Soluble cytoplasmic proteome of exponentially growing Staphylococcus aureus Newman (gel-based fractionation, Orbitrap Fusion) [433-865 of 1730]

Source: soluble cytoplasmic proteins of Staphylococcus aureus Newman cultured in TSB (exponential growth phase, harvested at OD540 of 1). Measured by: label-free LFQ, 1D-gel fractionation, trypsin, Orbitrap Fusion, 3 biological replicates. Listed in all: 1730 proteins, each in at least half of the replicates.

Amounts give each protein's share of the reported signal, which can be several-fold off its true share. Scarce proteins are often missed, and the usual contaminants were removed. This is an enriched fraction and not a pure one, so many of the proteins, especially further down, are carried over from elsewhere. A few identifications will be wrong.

id	name	abundance (ppm)
gi|151221748	GTP pyrophosphokinase	350
gi|151220888	hypothetical protein NWMN_0676	350
gi|151222215	(3R)-hydroxymyristoyl-ACP dehydratase	350
gi|151221758		350
gi|151221386	DNA polymerase III PolC	350
gi|151221644	acetyl-CoA carboxylase, biotin carboxyl carrier protein	340
gi|151222527	phosphoglyceromutase	340
gi|151220887	DNA-binding response regulator SaeR	340
gi|151221453	threonine synthase	340
gi|151221649	biotin/lipoate A/B protein ligase	340
gi|151221393	riboflavin biosynthesis protein ribF	340
gi|151221021	hypothetical protein NWMN_0809	340
gi|151220674	bifunctional N-acetylglucosamine-1-phosphate uridyltransferase/glucosamine-1-phosphate acetyltransferase	340
gi|151221753	queuine tRNA-ribosyltransferase	340
gi|151222252	pyrimidine-nucleoside phosphorylase	340
gi|151221742	hypothetical protein NWMN_1530	330
gi|151222245	acetyltransferase, GNAT family protein	330
gi|151222357	50S ribosomal protein L16	330
gi|151221490	hypothetical protein NWMN_1278	330
gi|151220678	transcription-repair coupling factor	330
gi|151221050	exonuclease RexA	330
gi|151222134	phage exonuclease	330
gi|151221125	2-succinyl-6-hydroxy-2,4-cyclohexadiene-1- carboxylic acid synthase	330
gi|151221359	signal recognition particle protein	330
gi|151222182	RNA polymerase sigma factor SigB	320
gi|151221142	quinol oxidase polypeptide II QoxA	320
gi|151222294	hypothetical protein NWMN_2082	320
gi|151221455	haloacid dehalogenase-like hydrolase	320
gi|151221806	acetyl-CoA carboxylase carboxyltransferase subunit alpha	320
gi|151220587	hypothetical protein NWMN_0375	320
gi|151222397	iron compound ABC transporter iron compound-binding protein	320
gi|151220789	alcohol dehydrogenase	320
gi|151222070	aldehyde dehydrogenase	310
gi|151220533	oxidoreductase family protein	310
gi|151220571	30S ribosomal protein S18	310
gi|151221589	chorismate synthase	310
gi|151221783	MutT/nudix family protein	310
gi|151222441	oxidoreductase, short chain dehydrogenase/reductase family protein	310
gi|151222387	molybdopterin precursor biosynthesis moaB	300
gi|151221260	SpoU rRNA methylase family protein	300
gi|151221849	thioredoxin-like protein	300
gi|151221949	hypothetical protein NWMN_1737	300
gi|151222208	hydroxyethylthiazole kinase	300
gi|151222459	isopentenyl pyrophosphate isomerase	300
gi|151220730	hypothetical protein NWMN_0518	300
gi|151222407	accessory regulator R	300
gi|151222038	methionine aminopeptidase	300
gi|151220226	50S ribosomal protein L9	300
gi|151221152	phosphoribosylglycinamide formyltransferase	290
gi|151221713	5-methylthioadenosine/S-adenosylhomocysteine nucleosidase	290
gi|151221544	carboxyl-terminal protease	290
gi|151222646	hypothetical protein NWMN_2434	290
gi|151221595	NAD(P)H-dependent glycerol-3-phosphate dehydrogenase	290
gi|151220673	regulatory protein SpoVG	290
gi|151221630	peptidase M20/M25/M40 family protein	290
gi|151221102	peptide chain release factor 3	280
gi|151220994	ABC transporter substrate-binding protein	280
gi|151221936	ferrochelatase	280
gi|151220403	hypothetical protein NWMN_0191	280
gi|151221410	pyruvate flavodoxin ferredoxin oxidoreductase, alpha subunit	280
gi|151221947	hypothetical protein NWMN_1735	280
gi|151222425	DeoR family regulatory protein	280
gi|151221267	hypothetical protein NWMN_1055	280
gi|151222438	hypothetical protein NWMN_2226	280
gi|151221124	hypothetical protein NWMN_0912	280
gi|151220227	replicative DNA helicase	280
gi|151220634	hypothetical protein NWMN_0422	270
gi|151221156	hypothetical protein NWMN_0944	270
gi|151220637	cystathionine gamma-synthase	270
gi|151221109	lipoate-protein ligase A	270
gi|151222247	hypothetical protein NWMN_2035	270
gi|151222680	acetyltransferase, GNAT family protein	270
gi|151222249	hypothetical protein NWMN_2037	270
gi|151221948	hypothetical protein NWMN_1736	270
gi|151222587	NAD-dependent epimerase/dehydratase	270
gi|151220374	formate acetyltransferase	270
gi|151221749	adenine phosphoribosyltransferase	270
gi|151222600	phosphoglucomutase/phosphomannomutase family protein	260
gi|151222398	acyl-CoA dehydrogenase-related protein	260
gi|151221375	ATP-dependent protease peptidase subunit	260
gi|151222776	biofilm synthesis ica operon transcriptional regulator	260
gi|151222140	leukocidin/hemolysin toxin subunit S	260
gi|151220929	hypothetical protein NWMN_0717	260
gi|151221365	ribosomal biogenesis GTPase	260
gi|151220825	ABC transporter ATP-binding protein	260
gi|151220765	mevalonate kinase	260
gi|151222554	2-dehydropantoate 2-reductase	260
gi|151221601	elastin binding protein	260
gi|151221690	30S ribosomal protein S21	260
gi|151220769	pyridine nucleotide-disulfide oxidoreductase	260
gi|151221752	preprotein translocase, YajC subunit	260
gi|151221411	2-oxoglutarate ferredoxin oxidoreductase subunit beta	250
gi|151221381	ribosome recycling factor	250
gi|151221086	hypothetical protein NWMN_0874	250
gi|151220784	aldo/keto reductase family protein	250
gi|151222418	hypothetical protein NWMN_2206	250
gi|151221328	orotate phosphoribosyltransferase	250
gi|151220746	hypothetical protein NWMN_0534	250
gi|151221828	aminotransferase, class V	250
gi|151221941	Hit-family protein involved in cell-cycle regulation	250
gi|151221736	aminotransferase, class V	240
gi|151220930	hypothetical protein NWMN_0718	240
gi|151222244	DNA-directed RNA polymerase subunit delta	240
gi|151221013	D-isomer specific 2-hydroxyacid dehydrogenase	240
gi|151221476	hypothetical protein NWMN_1264	240
gi|151221740	hypothetical protein NWMN_1528	240
gi|151221534	hypothetical protein NWMN_1322	240
gi|151221018	D-alanine-activating DltD protein	240
gi|151221821	thiamine biosynthesis protein ThiI	240
gi|151220767	phosphomevalonate kinase	240
gi|151221756	Holliday junction DNA helicase RuvA	230
gi|151220589	hypothetical protein NWMN_0377	230
gi|151221754	S-adenosylmethionine:tRNA ribosyltransferase-isomerase	230
gi|151221517	aspartate semialdehyde dehydrogenase	230
gi|151221587	3-phosphoshikimate 1-carboxyvinyltransferase	230
gi|151220819	teichoic acids export protein ATP-binding subunit	230
gi|151221682	GTP-binding protein Era	230
gi|151221592	ubiquinone/menaquinone biosynthesis methyltransferase	230
gi|151220581	hypothetical protein NWMN_0369	230
gi|151221562	hypothetical protein NWMN_1350	230
gi|151220658	thymidylate kinase	230
gi|151221196	hypothetical protein NWMN_0984	230
gi|151221793	dephospho-CoA kinase	230
gi|151221620	aldo/keto reductase family protein	230
gi|151221274	succinate dehydrogenase iron-sulfur subunit	230
gi|151221400	peptidase M16 family protein	230
gi|151221633	2-oxoisovalerate dehydrogenase, E2 component	220
gi|151221640	exodeoxyribonuclease VII large subunit	220
gi|151221622	pyrroline-5-carboxylate reductase	220
gi|151221661	metallo-beta-lactamase superfamily protein	220
gi|151221641	transcription antitermination protein NusB	220
gi|151221341	hypothetical protein NWMN_1129	220
gi|151221327	orotidine 5-phosphate decarboxylase	220
gi|151222265	SAP domain-containing protein	210
gi|151221678	hypothetical protein NWMN_1466	210
gi|151222566	glutamyl-aminopeptidase	210
gi|151221131	aminotransferase, class I	210
gi|151221815	alanine dehydrogenase	210
gi|151220881	fructose specific permease	210
gi|151221818	hypothetical protein NWMN_1606	200
gi|151221452	homoserine dehydrogenase	200
gi|151220654	DNA polymerase III gamma subunit	200
gi|151220796	hydrolase	200
gi|151220688	dihydropteroate synthase	200
gi|151220715	hypothetical protein NWMN_0503	200
gi|151220402	hypothetical protein NWMN_0190	200
gi|151222657	hydroxymethylglutaryl-CoA reductase, degradative	200
gi|151221599	L-asparaginase	200
gi|151222235	thymidine kinase	200
gi|151220894	para-aminobenzoate synthase component II	200
gi|151220236	hypothetical protein NWMN_0024	190
gi|151221723	transcription elongation factor GreA	190
gi|151221771	DNA-3-methyladenine glycosidase	190
gi|151220331	hypothetical protein NWMN_0119	190
gi|151220351	type-I restriction-modification system restriction endonuclease subunit	190
gi|151221832	1-acyl-sn-glycerol-3-phosphate acyltransferase	190
gi|151222206	membrane protein oxaA precursor	190
gi|151221425	glutathione peroxidase	190
gi|151221398	transcriptional regulator, GntR family protein	190
gi|151220399	hypothetical protein NWMN_0187	190
gi|151220739	glycosyl transferase, group 1 family protein	190
gi|151222607	UTP-glucose-1-phosphate uridyltransferase	190
gi|151220766	mevalonate diphosphate decarboxylase	190
gi|151222041	CobB/CobQ-like glutamine amidotransferase	190
gi|151221561	alanine dehydrogenase	190
gi|151220731	deoxynucleoside kinase	190
gi|151221391	ribosome-binding factor A	190
gi|151221751	bifunctional preprotein translocase subunit SecD/SecF	190
gi|151221636	dihydrolipoamide dehydrogenase	180
gi|151220945	hypothetical protein NWMN_0733	180
gi|151221089	inorganic polyphosphate/ATP-NAD kinase	180
gi|151220986	hypothetical protein NWMN_0774	180
gi|151221578	DnaQ family exonuclease	180
gi|151220648	glutamate synthase, large subunit	180
gi|151220624	tandem lipoprotein	180
gi|151222048	putative lipid kinase	180
gi|151220923	hypothetical protein NWMN_0711	180
gi|151221038	NADH-dependent flavin oxidoreductase	180
gi|151220729	haloacid dehalogenase-like hydrolase	180
gi|151220886	sensor histidine kinase SaeS	180
gi|151222322	alpha-acetolactate decarboxylase	180
gi|151221693	ribosomal protein L11 methyltransferase	180
gi|151222700	dihydroorotate dehydrogenase 2	180
gi|151220816	iron dependent repressor	180
gi|151222482	hypothetical protein NWMN_2270	170
gi|151221583	hypothetical protein NWMN_1371	170
gi|151220787	hypothetical protein NWMN_0575	170
gi|151221188	hypothetical protein NWMN_0976	170
gi|151221979	ThiJ/PfpI family protein	170
gi|151221141	quinol oxidase polypeptide I QoxB	170
gi|151221117	hypothetical protein NWMN_0905	170
gi|151221310	hypothetical protein NWMN_1098	170
gi|151222479	malate:quinone oxidoreductase	170
gi|151222494	hypothetical protein NWMN_2282	170
gi|151222001	phage head protein	170
gi|151222821	chromosome partioning ParB family protein	170
gi|151221097	hypothetical protein NWMN_0885	170
gi|151220935	peptide chain release factor 2	170
gi|151221879	mannosyl-glycoprotein endo-beta-N-acetylglucosamidase	170
gi|151221694	chaperone protein DnaJ	170
gi|151220218	hypothetical protein NWMN_0006	160
gi|151220668	dimethyladenosine transferase	160
gi|151220345	glucose-specific PTS transporter protein IIABC component	160
gi|151220853	hypothetical protein NWMN_0641	160
gi|151220919	UDP-N-acetylenolpyruvoylglucosamine reductase	160
gi|151221203	50S ribosomal protein L32	160
gi|151220863	hypothetical protein NWMN_0651	160
gi|151221707	hypothetical protein NWMN_1495	160
gi|151220899	hypothetical protein NWMN_0687	160
gi|151221618	iron uptake regulatory protein	160
gi|151221537	dihydrolipoamide succinyltransferase	160
gi|151221183	manganese transport protein MntH	160
gi|151220247	LysR family regulatory protein	160
gi|151221049	exonuclease RexB	160
gi|151220661	hypothetical protein NWMN_0449	160
gi|151221824	hypothetical protein NWMN_1612	160
gi|151222470	teicoplanin resistance operon transcriptional regulator TcaR	160
gi|151221638	arginine repressor	160
gi|151220960	hypothetical protein NWMN_0748	160
gi|151220335	hypothetical protein NWMN_0123	160
gi|151221937	uroporphyrinogen decarboxylase	160
gi|151222292	hypothetical protein NWMN_2080	160
gi|151221382	undecaprenyl pyrophosphate synthase	160
gi|151221036	cyclophilin type peptidyl-prolyl cis-trans isomerase	160
gi|151220734	hypothetical protein NWMN_0522	160
gi|151220289	superoxide dismutase	160
gi|151221334	primosomal protein N	160
gi|151220828	ferrichrome transport ATP-binding protein fhuA	150
gi|151221789	primosomal protein DnaI	150
gi|151220611	type I restriction modification system, site specificity determination subunit	150
gi|151220903	ABC transporter permease	150
gi|151220680	hypothetical protein NWMN_0468	150
gi|151222617	hypothetical protein NWMN_2405	150
gi|151221298	hypothetical protein NWMN_1086	150
gi|151221711	GTP-binding protein YqeH	150
gi|151221485	methionine sulfoxide reductase A	150
gi|151221872	riboflavin biosynthesis protein	150
gi|151221470	exonuclease SbcC	150
gi|151220579	phosphoglycerate mutase family protein	150
gi|151222553	NAD dependent epimerase/dehydratase family protein	150
gi|151222463	esterase-like protein	150
gi|151220985	nitroreductase family protein	150
gi|151221811	CBS domain-containing protein	150
gi|151221552	hypothetical protein NWMN_1340	140
gi|151221593	hypothetical protein NWMN_1381	140
gi|151220861	hypothetical protein NWMN_0649	140
gi|151222447	formimidoylglutamase	140
gi|151221427	hypothetical protein NWMN_1215	140
gi|151222756	isochorismatase family protein	140
gi|151220850	hypothetical protein NWMN_0638	140
gi|151221769	folylpolyglutamate synthase	140
gi|151221674	hypothetical protein NWMN_1462	140
gi|151220738	hypothetical protein NWMN_0526	140
gi|151220461	5-nucleotidase, lipoprotein e(P4) family protein	140
gi|151222153	hypothetical protein NWMN_1941	140
gi|151221408	hypothetical protein NWMN_1196	140
gi|151221122	hypothetical protein NWMN_0910	140
gi|151221311	hypothetical protein NWMN_1099	140
gi|151221551	hypothetical protein NWMN_1339	140
gi|151221521	hippurate hydrolase	140
gi|151221540	two-component response regulator	140
gi|151222150	co-chaperonin GroES	140
gi|151220666	TatD related DNase	140
gi|151221354	acyl carrier protein	140
gi|151221417	DNA mismatch repair protein	130
gi|151222451	aldose 1-epimerase precursor	130
gi|151222073	hypothetical protein NWMN_1861	130
gi|151220938	excinuclease ABC subunit B	130
gi|151220962	SsrA-binding protein	130
gi|151222626	fructose-1,6-bisphosphatase	130
gi|151221677	DNA primase	130
gi|151222139	leukocidin/hemolysin toxin subunit F	130
gi|151221891	hypothetical protein NWMN_1679	130
gi|151222391	molybdenum ABC transporter periplasmic molybdate-binding protein	130
gi|151220677	peptidyl-tRNA hydrolase	130
gi|151222210	transcriptional regulator TenA family protein	130
gi|151221810	hypothetical protein NWMN_1598	130
gi|151222250	S-ribosylhomocysteinase	130
gi|151222275	hypothetical protein NWMN_2063	130
gi|151220526	hypothetical protein NWMN_0314	130
gi|151222799	hypothetical protein NWMN_2587	130
gi|151221106	5 nucleotidase family protein	130
gi|151222168	putative DNA-binding/iron metalloprotein/AP endonuclease	130
gi|151221449	hypothetical protein NWMN_1237	130
gi|151220723	hypothetical protein NWMN_0511	130
gi|151222523	amino acid ABC transporter ATP-binding protein	120
gi|151220987	hypothetical protein NWMN_0775	120
gi|151220786	acetyltransferase, GNAT family protein	120
gi|151222341	50S ribosomal protein L36	120
gi|151220555	ABC transporter ATP-binding protein	120
gi|151222166	ABC transporter ATP-binding protein	120
gi|151221667	penicillin-binding protein 3	120
gi|151221199	hypothetical protein NWMN_0987	120
gi|151221079	transcriptional regulator Spx	120
gi|151222154	hydrolase	120
gi|151221639	geranyltranstransferase	120
gi|151221473	glycine betaine transporter 1	120
gi|151222227	UDP-GlcNAc 2-epimerase	120
gi|151221794	formamidopyrimidine-DNA glycosylase	120
gi|151221342	serine/threonine-protein kinase	120
gi|151221792	glyceraldehyde 3-phosphate dehydrogenase 2	120
gi|151222171	hypothetical protein NWMN_1959	120
gi|151221675	hypothetical protein NWMN_1463	120
gi|151220838	hypothetical protein NWMN_0626	120
gi|151222824	tRNA modification GTPase TrmE	120
gi|151221087	hypothetical protein NWMN_0875	120
gi|151222449	ribose-5-phosphate isomerase A	120
gi|151222433	haloacid dehalogenase-like hydrolase	120
gi|151221726	peptidase U32 family protein	120
gi|151221977	recombination regulator RecX	110
gi|151221632	hypothetical protein NWMN_1420	110
gi|151221750	single-stranded-DNA-specific exonuclease RecJ	110
gi|151221871	6,7-dimethyl-8-ribityllumazine synthase	110
gi|151222302	hypothetical protein NWMN_2090	110
gi|151221848	hypothetical protein NWMN_1636	110
gi|151221763	rod shape-determining protein MreC	110
gi|151221935	protoporphyrinogen oxidase	110
gi|151222246	pantothenate kinase	110
gi|151221732	helicase RecD/TraA family protein	110
gi|151222730	sulfite reductase flavoprotein	110
gi|151222223	F0F1 ATP synthase subunit B	110
gi|151220560	5-methyltetrahydropteroyltriglutamate--homocysteine S-methyltransferase	110
gi|151221727	O-methyltransferase family protein	110
gi|151222053	CamS sex pheromone cAM373 precursor	110
gi|151220585	nitroreductase family protein	110
gi|151221088	GTP pyrophosphokinase	110
gi|151221971	hypothetical protein NWMN_1759	110
gi|151222033	ribonuclease BN	110
gi|151220259	hypothetical protein NWMN_0047	110
gi|151221355	ribonuclease III	110
gi|151221486	peptide methionine sulfoxide reductase regulator	110
gi|151221942	hypothetical protein NWMN_1730	110
gi|151222159	hypothetical protein NWMN_1947	110
gi|151221268	recombination and DNA strand exchange inhibitor protein	110
gi|151222209	phosphomethylpyrimidine kinase	110
gi|151221547	methionine sulfoxide reductase A	110
gi|151221166	hypothetical protein NWMN_0954	110
gi|151222333	tRNA pseudouridine synthase A	110
gi|151221586	hypothetical protein NWMN_1374	100
gi|151222544	hypothetical protein NWMN_2332	100
gi|151222376	hypothetical protein NWMN_2164	100
gi|151222320	HAD family hydrolase	100
gi|151220813	hypothetical protein NWMN_0601	100
gi|151222699	hypothetical protein NWMN_2487	100
gi|151221741	recombination factor protein RarA	100
gi|151221303	penicillin-binding protein 1	100
gi|151222518	Zn-binding lipoprotein adcA-like protein	100
gi|151220917	ferrichrome ABC transporter lipoprotein	100
gi|151221692	16S ribosomal RNA methyltransferase RsmE	100
gi|151221779	ribosome biogenesis GTP-binding protein YsxC	100
gi|151221185	inositol-1-monophosphatase family protein	100
gi|151221137	hypothetical protein NWMN_0925	99
gi|151220544	NADH-dependent FMN reductase	99
gi|151222248	hypothetical protein NWMN_2036	99
gi|151222740	tributyrin esterase	98
gi|151220840	DNA-binding response regulator	98
gi|151220909	7-cyano-7-deazaguanine reductase	97
gi|151222355	30S ribosomal protein S17	96
gi|151221418	glycerol uptake operon antiterminator regulatory protein	96
gi|151222723	hypothetical protein NWMN_2511	95
gi|151220291	hypothetical protein NWMN_0079	95
gi|151221588	3-dehydroquinate synthase	94
gi|151221869	hypothetical protein NWMN_1657	94
gi|151220793	iron compound ABC transporter iron compound-binding protein	94
gi|151222290	ferrichrome ABC transporter lipoprotein	94
gi|151221581	glycosyl transferase, group 1 family protein	94
gi|151221525	major cold-shock protein CspA	93
gi|151221865	hypothetical protein NWMN_1653	92
gi|151221911	type I restriction modification system, site specificity determination subunit	92
gi|151221785	50S ribosomal protein L35	92
gi|151222435	hypothetical protein NWMN_2223	92
gi|151220968	clumping factor A	91
gi|151222517	hypothetical protein NWMN_2305	91
gi|151220400	hypothetical protein NWMN_0188	91
gi|151220407	two-component response regulator	91
gi|151221170	hypothetical protein NWMN_0958	90
gi|151221579	BirA bifunctional protein	90
gi|151221615	hypothetical protein NWMN_1403	90
gi|151222624	ABC transporter ATP-binding protein	90
gi|151220242	hypothetical protein NWMN_0030	90
gi|151222822	16S rRNA methyltransferase GidB	89
gi|151220235	rRNA large subunit methyltransferase	89
gi|151220901	ATP-dependent DNA helicase	89
gi|151220900	ABC transporter ATP-binding protein	89
gi|151220744	glucosamine-6-phosphate isomerase	89
gi|151221346	50S ribosomal protein L28	89
gi|151221384	hypothetical protein NWMN_1172	88
gi|151221161	phosphocarrier protein HPr	88
gi|151220947	hypothetical protein NWMN_0735	87
gi|151221590	nucleoside diphosphate kinase	87
gi|151221679	CBS domain-containing protein	87
gi|151222374	acriflavin resistance protein	87
gi|151222207	thiamine-phosphate pyrophosphorylase	87
gi|151220219	histidine ammonia-lyase	86
gi|151222709	2-dehydropantoate 2-reductase	86
gi|151220640	ABC transporter substrate-binding protein	86
gi|151220353	hypothetical protein NWMN_0141	85
gi|151222481	hypothetical protein NWMN_2269	84
gi|151221853	tRNA (guanine-N(7)-)-methyltransferase	84
gi|151220952	glycolytic operon regulator	84
gi|151220506	phage major head protein	84
gi|151220707	hypothetical protein NWMN_0495	84
gi|151220271	siderophore compound ABC transporter binding protein	83
gi|151220355	oligopeptide ABC transporter ATP-binding protein	82
gi|151222499	small heat shock protein Hsp20	82
gi|151222064	nitric oxide synthase oxygenase	82
gi|151221725	peptidase U32 family protein	82
gi|151220700	DNA repair protein RadA	81
gi|151221477	hypothetical protein NWMN_1265	81
gi|151222710	alpha-acetolactate decarboxylase	81
gi|151221044	argininosuccinate synthase	81
gi|151222687	hypothetical protein NWMN_2475	80
gi|151220261	hypothetical protein NWMN_0049	80
gi|151222741	clumping factor B precursor	80
gi|151220737	Ser-Asp rich fibrinogen/bone sialoprotein-binding protein SdrE	80
gi|151220660	DNA polymerase III delta subunit	80
gi|151222671	D-lactate dehydrogenase	80
gi|151222703	hypothetical protein NWMN_2491	79
gi|151221875	hypothetical protein NWMN_1663	78
gi|151220907	hypothetical protein NWMN_0695	78
gi|151222047	RNA methyltransferase TrmA family protein	78
gi|151220698	ATP:guanido phosphotransferase	78
gi|151221822	aminotransferase, class V	78
gi|151221775	uroporphyrinogen III synthase	78
gi|151220893	hypothetical protein NWMN_0681	78
gi|151222618	hypothetical protein NWMN_2406	77
gi|151220397	2-C-methyl-D-erythritol 4-phosphate cytidylyltransferase	77
gi|151222429	phosphosugar-binding transcriptional regulator RpiR family protein	76
gi|151222632	bleomycin resistance protein	76
gi|151221482	transcription antiterminator	76
gi|151222074	hypothetical protein NWMN_1862	75
gi|151221580	tRNA CCA-pyrophosphorylase	75
gi|151221650	hypothetical protein NWMN_1438	75